copg-1 (Probable coatomer subunit gamma), Caenorhabditis elegans [Q22498]

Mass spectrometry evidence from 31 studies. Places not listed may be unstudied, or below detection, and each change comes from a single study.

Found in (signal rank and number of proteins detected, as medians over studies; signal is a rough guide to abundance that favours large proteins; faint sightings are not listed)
larva | no. 280 of 3300 (1 study)
whole animal | no. 340 of 4700 (4 studies, 240 to 410)
L4 larva | no. 470 of 3800 (2 studies, 400 to 530)
embryo | no. 350 of 1900 (1 study)
whole body | no. 580 of 4700 (9 studies, middle half 470 to 700)
intestine | no. 440 of 2100 (1 study)
whole organism | no. 660 of 3800 (7 studies, 440 to 1000)
young adult | no. 380 of 1100 (3 studies, 170 to 450)
gonad | no. 580 of 2500 (1 study)
gravid adult | no. 900 of 3400 (1 study)
adult worm | no. 720 of 2100 (1 study)
whole worm | no. 630 of 1400 (1 study)

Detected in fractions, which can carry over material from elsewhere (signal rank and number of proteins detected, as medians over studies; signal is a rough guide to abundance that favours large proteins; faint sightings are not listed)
L4 larva, mitochondria | no. 420 of 5900 (1 study)
whole animal, insoluble fraction | no. 340 of 3900 (1 study)
whole-animal lysate, insoluble fraction | no. 310 of 2700 (1 study)
whole-animal lysate, soluble fraction | no. 520 of 4000 (1 study)
whole animal, polysomes | no. 820 of 2900 (1 study)

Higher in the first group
insoluble fraction of lysate from non-synchronized hsp-17 deletion Caenorhabditis elegans heated at 37 °C; added Hsp16.2 vs no added chaperone: 1.8× (n=4)

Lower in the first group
single whole adult Caenorhabditis elegans worms; adult day 10 vs adult day 1: 1.6× (n=10)
single whole adult Caenorhabditis elegans worms; adult day 5 vs adult day 1: 1.6× (n=11)
soluble fraction of lysate from non-synchronized hsp-17 deletion Caenorhabditis elegans heated at 37 °C; added Sip1 vs no added chaperone: 1.7× (n=4)

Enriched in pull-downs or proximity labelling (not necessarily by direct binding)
immunoprecipitates from wild-type Caenorhabditis elegans at day 5 of adulthood; anti-Lys48-linked polyubiquitin IP vs anti-FLAG control IP: 2.9× (n=3)

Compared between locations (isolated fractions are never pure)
Caenorhabditis elegans; gonad vs intestine, tissue pooled from five worms: 1.8× lower (n=4)
Caenorhabditis elegans; gonad vs intestine: 2.4× lower (n=3)